## Mapt, Microtubule-associated protein tau, Mus musculus

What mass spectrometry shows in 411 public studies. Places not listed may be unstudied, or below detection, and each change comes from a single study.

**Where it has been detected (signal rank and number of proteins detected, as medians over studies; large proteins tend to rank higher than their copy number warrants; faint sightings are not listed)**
• hippocampal neurons — rank 54 of 7300 (2 studies, 29 to 80)
• mixed forebrain culture — rank 63 of 3300 (1 study)
• glomeruli — rank 110 of 9700 (1 study)
• cultured hippocampal neurons — rank 78 of 4400 (1 study)
• brainstem — rank 84 of 5000 (2 studies, 66 to 100)
• primary neurons — rank 96 of 5000 (2 studies, 76 to 120)
• cortico-hippocampal neurons — rank 86 of 3800 (1 study)
• cortical neurons — rank 100 of 5200 (8 studies, middle half 66 to 140)
• hypothalamus — rank 92 of 3900 (9 studies, middle half 84 to 120)
• frontal cortex — rank 100 of 4200 (3 studies, 65 to 260)
• midbrain — rank 110 of 5100 (1 study)
• striatum — rank 120 of 4700 (11 studies, middle half 81 to 150)
• prefrontal cortex — rank 130 of 5600 (4 studies, 100 to 240)
• cortical neurons (Mus musculus with West Nile virus) — rank 130 of 4800 (1 study)
• corpus callosum — rank 140 of 5100 (2 studies, 90 to 180)
• ventral tegmental area — rank 110 of 3200 (1 study)
• cerebellum — rank 120 of 3400 (13 studies, middle half 85 to 200)
• motor cortex — rank 95 of 2100 (1 study)
• brain — rank 140 of 4400 (47 studies, middle half 92 to 220)
• cerebral cortex — rank 140 of 4400 (16 studies, middle half 92 to 160)
• thalamus — rank 160 of 5200 (2 studies, 120 to 200)
• hippocampus — rank 150 of 4000 (50 studies, middle half 96 to 200)
• cortex — rank 130 of 2500 (5 studies, 53 to 180)
• spinal cord — rank 150 of 3300 (6 studies, 83 to 370)
• embryonic cerebral cortex — rank 230 of 6200 (2 studies, 230 to 240)
• forebrain — rank 210 of 4700 (2 studies, 73 to 340)
• neural retina — rank 240 of 6200 (2 studies, 210 to 270)
• glomerular endothelial cells — rank 200 of 4000 (1 study)
• somatosensory cortex — rank 49 of 250 (1 study)
• cortical projection neurons — rank 120 of 1400 (1 study)
• Purkinje cells — rank 180 of 2600 (1 study)
• nucleus accumbens — rank 150 of 1700 (4 studies, 95 to 180)
• hippocampal CA pyramidal cell layer — rank 230 of 3800 (1 study)
• medial prefrontal cortex — rank 180 of 2400 (1 study)
• dentate gyrus — rank 240 of 3800 (2 studies, 230 to 250)
• neural progenitor cells — rank 190 of 2400 (1 study)
• medial forebrain bundle — rank 170 of 1500 (1 study)
• kidney tubules — rank 380 of 6100 (2 studies, 310 to 450)
• ventral mesencephalon — rank 190 of 1500 (1 study)
• forebrain excitatory neurons — rank 360 of 4700 (1 study)
• dentate gyrus granule cell layer — rank 330 of 3700 (1 study)
• kidney glomerulus — rank 540 of 8800 (1 study)
• caudate putamen — rank 230 of 1500 (1 study)
• olfactory bulb — rank 440 of 5200 (2 studies, 87 to 790)
• glomerulus — rank 450 of 4200 (5 studies, 99 to 990)
• circle of Willis — rank 450 of 4000 (1 study)
• sciatic nerve — rank 590 of 6400 (5 studies, 250 to 850)
• spinal cord stem cell cultures — rank 510 of 4900 (1 study)
• retina — rank 450 of 3800 (14 studies, middle half 360 to 580)
• dorsal root ganglion — rank 740 of 7900 (3 studies, 280 to 770)
• kidney abscess (Mus musculus with Staphylococcus aureus) — rank 400 of 2100 (1 study)
• inhibitory forebrain neurons — rank 540 of 3800 (1 study)
• podocytes — rank 670 of 5500 (2 studies, 280 to 1100)
• muscle-tendon junction — rank 540 of 3400 (1 study)
• quadriceps muscle — rank 540 of 3100 (3 studies, 300 to 1200)
• cortical cultures — rank 510 of 2700 (2 studies, 390 to 620)
• gastrocnemius muscle — rank 640 of 3400 (5 studies, 560 to 940)
• cortical cultures (Mus musculus with Human alphaherpesvirus 1) — rank 710 of 4100 (1 study)
• cardiomyocytes — rank 820 of 5500 (3 studies, 670 to 3300)
• diaphragm — rank 890 of 6100 (1 study)
• mesangial cells — rank 690 of 3500 (1 study)
• kidney cortex — rank 500 of 1700 (2 studies, 290 to 720)
• left ventricle — rank 850 of 4800 (5 studies, 680 to 890)
• muscle — rank 720 of 3500 (1 study)
• soleus muscle — rank 800 of 4200 (7 studies, 360 to 1300)
• hippocampal slice culture — rank 550 of 1800 (1 study)
• right ventricle — rank 930 of 4900 (3 studies, 850 to 1000)
• flexor digitorum brevis muscle — rank 540 of 1700 (1 study)
• heart — rank 860 of 3900 (29 studies, middle half 590 to 1200)
• abscess interface (Mus musculus with Staphylococcus aureus) — rank 660 of 2200 (1 study)
• brain interstitial fluid — rank 320 of 510 (1 study)
• Neuro-2a cells — rank 1000 of 5200 (2 studies, 930 to 1100)
• lung — rank 1100 of 5700 (18 studies, middle half 770 to 1200)
• extensor digitorum longus muscle — rank 850 of 3400 (2 studies, 560 to 1100)
• kidney — rank 1100 of 5800 (17 studies, middle half 890 to 1800)
• astrocytes — rank 1300 of 6800 (2 studies, 660 to 1900)
• tendon — rank 870 of 3000 (2 studies, 260 to 1500)
• suprachiasmatic nucleus — rank 630 of 1500 (1 study)
• skeletal muscle — rank 990 of 3600 (13 studies, middle half 680 to 1100)
• heart left ventricle — rank 900 of 2900 (4 studies, 590 to 1200)
• lung tumor — rank 1300 of 5000 (2 studies, 1100 to 1500)
• tibialis anterior muscle — rank 870 of 2000 (3 studies, 680 to 1900)
• pancreatic islets — rank 1700 of 7200 (4 studies, 740 to 2100)
• embryo head — rank 1800 of 7400 (1 study)
• large intestine — rank 1800 of 7300 (1 study)
• triceps brachii muscle — rank 930 of 2000 (1 study)
• rectus femoris muscle — rank 1100 of 2700 (1 study)
• cancer-associated fibroblasts — rank 1700 of 5500 (1 study)
• brown adipose tissue — rank 1800 of 6000 (5 studies, 1300 to 2600)
• cerebrospinal fluid — rank 1000 of 1800 (1 study)
• submandibular gland — rank 1500 of 3900 (1 study)
• blood plasma — rank 1300 of 2400 (1 study)
• heart infarct border zone — rank 1400 of 2900 (1 study)
• cortical GFP-negative cells — rank 1700 of 3900 (2 studies, 1400 to 1900)
• kidney (Mus musculus with Mouse kidney parvovirus) — rank 1200 of 2100 (1 study)
• sublingual gland — rank 1700 of 3900 (1 study)
• left atrium — rank 2000 of 5300 (2 studies, 2000 to 2100)
• renal proximal tubule cells — rank 1300 of 2000 (1 study)
• hippocampal graft (Homo sapiens with Mus musculus) — rank 2500 of 7600 (1 study)
• colon — rank 2800 of 8800 (3 studies, 2800 to 3600)
• neocortex — rank 2200 of 5100 (1 study)
• brain endothelial cells — rank 2600 of 7200 (1 study)
• right atrium — rank 2300 of 5500 (2 studies, 2200 to 2400)
• neural stem cells — rank 1900 of 3700 (4 studies, 540 to 3100)
• cerebral microvessels — rank 1500 of 2300 (1 study)
• stomach — rank 2800 of 7700 (3 studies, 2300 to 3900)
• intestine — rank 2900 of 7800 (2 studies, 1800 to 4000)
• small intestine — rank 2300 of 5200 (1 study)
• MIN6 cells — rank 3100 of 8300 (1 study)
• cecum — rank 2400 of 4200 (1 study)
• spleen — rank 3200 of 7600 (2 studies)
• adipose tissue — rank 3100 of 6500 (1 study)
• liver sinusoidal endothelial cells — rank 3200 of 6500 (1 study)
• epididymal white adipose tissue — rank 2700 of 4400 (1 study)
• microglia — rank 3300 of 6100 (6 studies, 2300 to 5000)
• liver — rank 3800 of 7000 (14 studies, middle half 2700 to 4500)
• neuroblastoma tumor — rank 4200 of 8200 (2 studies, 2100 to 6400)
• spinal cord neural stem cells — rank 3600 of 5400 (1 study)
• subcutaneous white adipose tissue — rank 4200 of 7100 (2 studies, 3300 to 5100)
• B16-F10 cells — rank 4500 of 7400 (1 study)
• thoracic aorta — rank 5100 of 7900 (1 study)
• subcutaneous adipose tissue — rank 5600 of 8700 (1 study)

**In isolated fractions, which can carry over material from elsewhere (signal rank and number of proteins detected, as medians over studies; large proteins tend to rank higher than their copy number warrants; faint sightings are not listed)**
• cerebral cortex, synaptic fraction — rank 34 of 1700 (1 study)
• inferior colliculus, synaptosome-enriched P2 fraction — rank 72 of 4700 (1 study)
• cerebral cortex, cytosol — rank 140 of 8200 (1 study)
• striatum, synaptosomes — rank 140 of 7800 (1 study)
• hippocampus, cytosol — rank 170 of 7800 (1 study)
• hippocampus, P2 membrane fraction — rank 100 of 2900 (1 study)
• hippocampus, soluble fraction — rank 74 of 1500 (1 study)
• hippocampus, autophagic vesicles — rank 83 of 1800 (1 study)
• brain, membranes — rank 120 of 3700 (4 studies, 83 to 190)
• brain, synaptoneurosomes — rank 130 of 4300 (1 study)
• cerebral cortex, synaptoneurosomes — rank 150 of 5500 (2 studies, 140 to 170)
• striatum, crude synaptosomes — rank 63 of 830 (1 study)
• cortical neurons, axons — rank 75 of 1100 (1 study)
• kidney, nuclear extract — rank 190 of 7200 (1 study)
• cerebral cortex, synaptosomes — rank 160 of 4800 (3 studies, 27 to 220)
• cortical cultures, culture medium (Mus musculus with Human alphaherpesvirus 1) — rank 120 of 2600 (1 study)
• cerebellum, synaptic membranes — rank 150 of 3000 (1 study)
• prefrontal cortex, synaptic membranes — rank 150 of 3100 (1 study)
• synaptosomes — rank 140 of 2300 (2 studies, 130 to 140)
• hippocampus, synaptosomes — rank 200 of 4800 (5 studies, 130 to 210)
• brain, peptide fraction (molecular weight cut-off filtrate) — rank 76 of 630 (1 study)
• hippocampus, synaptic membranes — rank 170 of 2900 (1 study)
• cortical cultures, culture medium — rank 160 of 2500 (1 study)
• brain, synaptosomes — rank 140 of 1800 (1 study)
• brain, synaptic vesicles — rank 190 of 3100 (1 study)
• hippocampus, FACS-sorted mossy fiber synaptosomes — rank 180 of 2400 (1 study)
• striatum, synaptic membranes — rank 230 of 2700 (2 studies, 200 to 260)
• cerebellar neurons, axons — rank 160 of 1100 (1 study)
• striatum, synaptic mitochondria — rank 150 of 1000 (1 study)
• cortical neurons, membranes — rank 260 of 1900 (1 study)
• striatum synaptosomes, synaptosomes — rank 300 of 2500 (1 study)
• brain, extracellular vesicles — rank 280 of 2100 (1 study)
• brain, myelin — rank 230 of 1300 (2 studies, 160 to 300)
• gastrocnemius muscle, soluble fraction — rank 430 of 4300 (1 study)
• heart, membranes — rank 340 of 2700 (1 study)
• cerebral cortex, synaptic membranes — rank 220 of 1100 (1 study)
• spinal cord, insoluble fraction — rank 470 of 3800 (1 study)
• lung, nuclear extract — rank 770 of 7400 (1 study)
• brain, mitochondria — rank 440 of 2400 (3 studies, 240 to 440)
• heart left ventricle, soluble fraction — rank 720 of 3800 (1 study)
• brain and spinal cord, myelin — rank 790 of 4400 (1 study)
• heart, decellularized extracellular matrix — rank 660 of 2600 (1 study)
• skeletal muscle, soluble fraction — rank 790 of 3100 (1 study)
• brain, nucleus — rank 800 of 3100 (1 study)
• cancer-associated fibroblasts, culture medium — rank 880 of 3400 (1 study)
• retina, membranes — rank 1300 of 4200 (1 study)

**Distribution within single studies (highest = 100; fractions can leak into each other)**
• left ventricle 100, right ventricle 93, left atrium 17, right atrium 17
• glomerular endothelial cells 100, podocytes 80, mesangial cells 26
• brain 100, kidney 24, liver 10
• muscle-tendon junction 100, skeletal muscle 94, tendon 22
• microglia 100, BV-2 cells 22
• brain 100, kidney 28, liver 13
• brain 100, kidney 17, heart 13, skeletal muscle 12, down to gonadal adipose tissue 1
• dorsal spinal cord 100, sciatic nerve 39, dorsal root ganglion 28, paw skin 2
• fractions of neural stem cells: cytosol 100, whole 87, nucleus 31

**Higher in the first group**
• 3xTg Alzheimer's model vs wild type — cortex and hippocampus of mouse brain — 2.6-fold (n=3)
• Fa2h knockout vs wild type, at 13 months of age — myelin purified from brains of mice — 1.9-fold (n=3)
• K3 tauopathy transgenic vs wild type, both vehicle-treated — brain hemispheres of mice — 2.9-fold (n=4)
• K3 tauopathy model vs wild type, both vehicle-treated — left brain hemisphere (without cerebellum) of male mice — 2.3-fold (n=4)
• Lsd1 knockout vs wild type — mouse CCE embryonic stem cells — 1.8-fold (n=4)
• Rbm20 knockout vs wild type — NP-40 soluble fraction of left ventricles of 14-17 week old mice — 1.5-fold (n=4)
• 4 weeks vs 1 week of age — kidney of C57BL/6J mice — 3.2-fold (n=10)
• Fbxl4 knockout vs wild type — liver of 1-year-old mice — 1.6-fold (n=3)
• hepatocyte-specific Atg7 knockout vs control — cytoplasmic fraction of livers from 3-month-old C57BL/6 mice — 3.5-fold
• Ndufs4 knockout vs non-targeting control — allograft tumors of mouse melanoma cells grown in C57BL/6 mice — 2.3-fold (n=4)
• E15.5 vs E14 — neocortex lysate of CD-1 mice — 4.8-fold (n=3)
• P0 vs E17 — neocortex lysate of CD-1 mice — 2-fold (n=3)
• E17 vs E15.5 — polysome fraction from neocortex of CD-1 mice — 4.7-fold (n=3)
• 14-week-old vs 4-week-old females — sciatic nerve of C57BL/6J mice — 1.5-fold (n=3)
• imiquimod with vehicle gel vs vehicle gel only — back skin of adult mice — 2.1-fold (n=6)

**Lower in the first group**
• 4 weeks vs 1 week of age — brain of C57BL/6J mice — 2.4-fold (n=9)
• T-cadherin siRNA vs control siRNA — C2C12 mouse myotubes — 2-fold (n=4)
• BACE1 inhibitor vs control diet, in APPPS1 mice — cerebrospinal fluid of 21.5-month-old APPPS1 mice — 2.4-fold (n=8)
• aducanumab 10 mg/kg vs isotype control antibody — cerebrospinal fluid of APP-SAA knock-in mice — 2-fold (n=9)
• catalytic-mutant LSD1 (A540E/K662A) rescue vs Lsd1 knockout — mouse CCE embryonic stem cells — 1.7-fold (n=4)
• heterozygous Chchd10 mutant knock-in vs wild type — heart tissue of mice — 1.3-fold (n=4)
• ischemia-reperfusion injury vs sham, both on methionine-deprived diet — kidney of male mice — 1.7-fold (n=3)
• p62 T352A knock-in vs p62 wild type, both with hepatocyte Atg7 knockout — cytoplasmic fraction of livers from 3-month-old C57BL/6 mice — 4.6-fold
• bleomycin-induced fibrosis at day 28 vs healthy day 0 — lung tissue of mice — 1.5-fold (n=4)
• bleomycin vs saline, in Vcan heterozygous mice — lung tissue of mice — 2.6-fold (n=3)
• 14-week-old vs 4-week-old females — paw skin (dermis and epidermis) of C57BL/6J mice — 1.6-fold (n=4)
• 24 h 2D culture of primary hepatocytes vs whole liver — primary hepatocytes isolated from liver of adult male C57BL/6NTac mice and 2D-cultured vs liver of adult male C57BL/6NTac mice — quantified only in Liver (n=8)
• Pkp2 conditional knockout vs control — right ventricle of mice — 1.3-fold (n=5)
• glutamatergic neuron-specific Fbxo7 knockout vs wild type — synaptic membrane fraction from striatum of mice — 2.1-fold (n=3)

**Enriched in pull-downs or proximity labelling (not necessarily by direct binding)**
• astrocyte TurboID pull-down vs tdTomato control pull-down, both PBS-injected — streptavidin pull-downs of biotinylated proteins from cortex of adult mice with astrocyte-specific AAV expression — 2.8-fold (n=3)
• astrocyte TurboID pull-down vs tdTomato control pull-down, both LPS-injected — streptavidin pull-downs of biotinylated proteins from cortex of adult mice with astrocyte-specific AAV expression — 4-fold (n=3)
• anti-gephyrin DARPin-hFc 27G2 pull-down vs control DARPin E3_5-hFc pull-down — pull-downs with anti-gephyrin or control binders from cortex and hippocampus lysates of adult C57BL/6J mice — quantified only in DARPin 27G2 (n=3, technical repeats)
• TH-Cre;Rosa26-TurboID biotinylated-protein pull-down vs wild-type without TurboID — streptavidin pull-downs from brainstem of adult mice — 20-fold (n=3)
• Camk2a-TurboID neuron pull-down vs no-TurboID control pull-down — streptavidin pull-downs from cortex of adult mice — 47-fold (n=3)
• APEX2-CDK3 proximity labeling vs control AAV — biotin-phenol proximity-labeled streptavidin pull-downs from AAV-infected primary mouse cortical neurons — 3.9-fold (n=3)
• BIN1 isoform 1-TurboID vs cytosolic TurboID proximity labeling — streptavidin pull-downs of TurboID-biotinylated proteins from hippocampus-cortex of adult C57BL/6J mice expressing TurboID in neurons after 5 days of biotin in drinking water — 2.5-fold (n=9)
• APEX2 labeling vs APEX2-negative control — streptavidin pull-downs from medial forebrain bundle of adult mice with APEX2 expressed in dopaminergic neurons — 6.6-fold (n=4)
• Advillin-Cre TurboID vs Cre-negative control, both given biotin water — streptavidin pull-downs from plantar paw skin of adult mice fed biotin water — quantified only in TurboID peripheral terminals (n=9)
• neurofascin-155-TurboID proximity labelling vs no-TurboID control — streptavidin pull-downs from sternocleidomastoid muscle of biotin-injected mice — quantified only in Nfasc-TurboID (n=2)
• APEX2 labeling vs APEX2-negative control — streptavidin pull-downs from striatum of adult mice with APEX2 expressed in dopaminergic neurons — 20-fold (n=4)
• APEX2 labeling vs APEX2-negative control — streptavidin pull-downs from ventral midbrain of adult mice with APEX2 expressed in dopaminergic neurons — 7.5-fold (n=4)

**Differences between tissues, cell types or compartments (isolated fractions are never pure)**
• brain capillary fraction vs whole brain lysate — Mus musculus — 7.7-fold lower (n=4)
• isolated brain endothelial cells vs full brain tissue — Mus musculus — 68-fold lower (n=4)
• GFP-positive interneurons vs GFP-negative cells, both from sham mice — Mus musculus — 4.1-fold higher (n=6)
• GFP-positive interneurons vs GFP-negative cells, both sham — Mus musculus — 2.2-fold higher (n=6)
• dorsal spinal cord vs dorsal root ganglia — Mus musculus — 3.6-fold higher (n=6)
• kidney vs brain — Mus musculus — 4.2-fold lower (n=2)
• kidney vs brain — Mus musculus — 3.6-fold lower (n=2)
• kidney vs liver, ZT4 — Mus musculus nuclear extract — 58-fold higher (n=3)
• kidney vs liver, ZT7 — Mus musculus nuclear extract — 46-fold higher (n=3)
• abscess vs cortex, 10 days post infection — Mus musculus — 6.3-fold lower (n=2)
• left atrium vs left ventricle — heart tissue of mice — 5.8-fold lower (n=3)
• liver vs brain — Mus musculus — 10-fold lower (n=2)
• liver vs brain — Mus musculus — 7.9-fold lower (n=2)
• lung vs liver, ZT7 — Mus musculus nuclear extract — 14-fold higher (n=3)
• mesangial cells vs endothelial cells — Mus musculus — 3.7-fold lower (n=5)
• nucleus vs whole cell input — mouse neural stem cells — 2.7-fold lower (n=4)
• nucleus vs cytosol — mouse neural stem cells — 3-fold lower (n=4)
• right atrium vs right ventricle — heart tissue of mice — 5.6-fold lower (n=3)
• tendon vs central muscle — soleus muscle of mice, dissected into parts — 4.4-fold lower (n=4)
• tendon vs muscle-tendon junction — soleus muscle of mice, dissected into parts — 4.9-fold lower (n=4)

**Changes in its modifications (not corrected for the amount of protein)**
• S477 phosphorylation (P10637): pilocarpine-induced status epilepticus vs mock treatment, both 4 h after, diazepam given to both — hippocampus of adult male C57BL/6N mice — 1.3-fold higher (n=4)
• S483 phosphorylation (P10637): K3 tauopathy transgenic vs wild type, both vehicle-treated — brain hemispheres of mice — 1.7-fold higher (n=4)
• S487 phosphorylation (P10637): K3 tauopathy transgenic vs wild type, both vehicle-treated — brain hemispheres of mice — 5.1-fold higher (n=4)
• S490 phosphorylation (P10637): K3 tauopathy transgenic vs wild type, both vehicle-treated — brain hemispheres of mice — 3.3-fold higher (n=4)
• S491 phosphorylation (P10637): K3 tauopathy transgenic vs wild type, both vehicle-treated — brain hemispheres of mice — 2.9-fold higher (n=4)
• S494 phosphorylation (P10637): K3 tauopathy transgenic vs wild type, both vehicle-treated — brain hemispheres of mice — 3.2-fold higher (n=4)
• S506 phosphorylation (P10637): K3 tauopathy transgenic vs wild type, both vehicle-treated — brain hemispheres of mice — 2.7-fold higher (n=4)
• S506 phosphorylation (A2A5Y6): K3 tauopathy model vs wild type, both vehicle-treated — left brain hemisphere (without cerebellum) of male mice — 2.1-fold higher (n=4)
• S506 phosphorylation (P10637): enalapril and metoprolol vs saline, in sham-operated mice — left ventricle tissue of adult mice — 5.1-fold lower (n=6)
• S506 phosphorylation (P10637): norepinephrine (30 min) vs untreated — isolated pancreatic islets of mice — 1.8-fold lower (n=3)
• S507 phosphorylation (A2A5Y6): K3 tauopathy model vs wild type, both vehicle-treated — left brain hemisphere (without cerebellum) of male mice — 2.9-fold higher (n=4)
• S510 phosphorylation (A2A5Y6): K3 tauopathy model vs wild type, both vehicle-treated — left brain hemisphere (without cerebellum) of male mice — 2.7-fold higher (n=4)
• S522 phosphorylation (A2A5Y6): K3 tauopathy model vs wild type, both vehicle-treated — left brain hemisphere (without cerebellum) of male mice — 2.1-fold higher (n=4)
• S554 phosphorylation (P10637): K3 tauopathy transgenic vs wild type, both vehicle-treated — brain hemispheres of mice — 3.4-fold higher (n=4)
• S597 phosphorylation (P10637): K3 tauopathy transgenic vs wild type, both vehicle-treated — brain hemispheres of mice — 1.8-fold higher (n=4)
• S644 phosphorylation (P10637): high KCl (56 mM, 5 min) vs low KCl (5.6 mM, 5 min) — cultured hippocampal neurons from mouse embryos (DIV21) — 1.9-fold higher (n=4)
• S648 phosphorylation (P10637): high KCl (56 mM, 5 min) vs low KCl (5.6 mM, 5 min) — cultured hippocampal neurons from mouse embryos (DIV21) — 2.4-fold higher (n=4)
• S688 phosphorylation (P10637): K3 tauopathy transgenic vs wild type, both vehicle-treated — brain hemispheres of mice — 2.8-fold higher (n=4)
• S688 phosphorylation (P10637): 72 h of epiblast-like cell induction vs untreated — mouse embryonic stem cells (E14TG2a) differentiated towards epiblast-like cells — quantified only in 0 min (n=4)
• S688 phosphorylation (P10637): low dose SKF vs vehicle — striatum of mice — 3.5-fold lower (n=4)
• S692 phosphorylation (P10637): K3 tauopathy transgenic vs wild type, both vehicle-treated — brain hemispheres of mice — 3.3-fold higher (n=4)
• S692 phosphorylation (P10637): 72 h of epiblast-like cell induction vs untreated — mouse embryonic stem cells (E14TG2a) differentiated towards epiblast-like cells — quantified only in 0 min (n=4)
• S692 phosphorylation (P10637): 4OHT induction of cRAF-ErT2 (2 h) vs non-induced, both with DMSO — Erk1-knockout, Erk2-null mouse embryonic stem cells expressing analogue-sensitive Erk2 Q103A and inducible cRAF-ErT2 — 1.5-fold lower (n=3)
• S696 phosphorylation (P10637): K3 tauopathy transgenic vs wild type, both vehicle-treated — brain hemispheres of mice — 2.7-fold higher (n=4)
• S696 phosphorylation (P10637): 72 h of epiblast-like cell induction vs untreated — mouse embryonic stem cells (E14TG2a) differentiated towards epiblast-like cells — quantified only in 0 min (n=4)
• S696 phosphorylation (P10637): 4OHT induction of cRAF-ErT2 (2 h) vs non-induced, both with DMSO — Erk1-knockout, Erk2-null mouse embryonic stem cells expressing analogue-sensitive Erk2 Q103A and inducible cRAF-ErT2 — 1.4-fold lower (n=3)
• S701 phosphorylation (P10637): K3 tauopathy transgenic vs wild type, both vehicle-treated — brain hemispheres of mice — 3.3-fold higher (n=4)
• S704 phosphorylation (P10637): K3 tauopathy transgenic vs wild type, both vehicle-treated — brain hemispheres of mice — 3.5-fold higher (n=4)
• S704 phosphorylation (A2A5Y6): K3 tauopathy model vs wild type, both vehicle-treated — left brain hemisphere (without cerebellum) of male mice — 2.4-fold higher (n=4)
• S705 phosphorylation (P10637): K3 tauopathy transgenic vs wild type, both vehicle-treated — brain hemispheres of mice — 3.6-fold higher (n=4)
• S708 phosphorylation (P10637): K3 tauopathy transgenic vs wild type, both vehicle-treated — brain hemispheres of mice — 4-fold higher (n=4)
• S708 phosphorylation (A2A5Y6): K3 tauopathy model vs wild type, both vehicle-treated — left brain hemisphere (without cerebellum) of male mice — 2.1-fold higher (n=4)
• S712 phosphorylation (A2A5Y6): K3 tauopathy model vs wild type, both vehicle-treated — left brain hemisphere (without cerebellum) of male mice — 2.8-fold higher (n=4)
• S721 phosphorylation (A2A5Y6): K3 tauopathy model vs wild type, both vehicle-treated — left brain hemisphere (without cerebellum) of male mice — 3.8-fold higher (n=4)
• T497 phosphorylation (P10637): K3 tauopathy transgenic vs wild type, both vehicle-treated — brain hemispheres of mice — 2.5-fold higher (n=4)
• T504 phosphorylation (P10637): K3 tauopathy transgenic vs wild type, both vehicle-treated — brain hemispheres of mice — 3.6-fold higher (n=4)
• T509 phosphorylation (P10637): K3 tauopathy transgenic vs wild type, both vehicle-treated — brain hemispheres of mice — 4.1-fold higher (n=4)
• T520 phosphorylation (A2A5Y6): K3 tauopathy model vs wild type, both vehicle-treated — left brain hemisphere (without cerebellum) of male mice — 2.1-fold higher (n=4)
• T523 phosphorylation (P10637): K3 tauopathy transgenic vs wild type, both vehicle-treated — brain hemispheres of mice — 3.1-fold higher (n=4)
• T523 phosphorylation (P10637): K3 tauopathy model vs wild type, both vehicle-treated — left brain hemisphere (without cerebellum) of male mice — 2.2-fold higher (n=4)
• T525 phosphorylation (A2A5Y6): K3 tauopathy model vs wild type, both vehicle-treated — left brain hemisphere (without cerebellum) of male mice — 3.7-fold higher (n=4)
• T653 phosphorylation (P10637): 1-NM-PP1 vs DMSO pretreatment, both with 4OHT induction — Erk1-knockout, Erk2-null mouse embryonic stem cells expressing analogue-sensitive Erk2 Q103A and inducible cRAF-ErT2 — 1.8-fold higher (n=3)
• T653 phosphorylation (P10637): high KCl (56 mM, 5 min) vs low KCl (5.6 mM, 5 min) — cultured hippocampal neurons from mouse embryos (DIV21) — 2.5-fold higher (n=4)
• T695 phosphorylation (P10637): K3 tauopathy transgenic vs wild type, both vehicle-treated — brain hemispheres of mice — 2.6-fold higher (n=4)
• T695 phosphorylation (P10637): 72 h of epiblast-like cell induction vs untreated — mouse embryonic stem cells (E14TG2a) differentiated towards epiblast-like cells — quantified only in 0 min (n=4)
• T695 phosphorylation (P10637): 4OHT induction of cRAF-ErT2 (2 h) vs non-induced, both with DMSO — Erk1-knockout, Erk2-null mouse embryonic stem cells expressing analogue-sensitive Erk2 Q103A and inducible cRAF-ErT2 — 1.6-fold lower (n=3)
• T711 phosphorylation (A2A5Y6): K3 tauopathy model vs wild type, both vehicle-treated — left brain hemisphere (without cerebellum) of male mice — 2.5-fold higher (n=4)
• Y686 phosphorylation (P10637): K3 tauopathy transgenic vs wild type, both vehicle-treated — brain hemispheres of mice — 2.2-fold higher (n=4)
• Y702 phosphorylation (A2A5Y6): K3 tauopathy model vs wild type, both vehicle-treated — left brain hemisphere (without cerebellum) of male mice — 1.9-fold higher (n=4)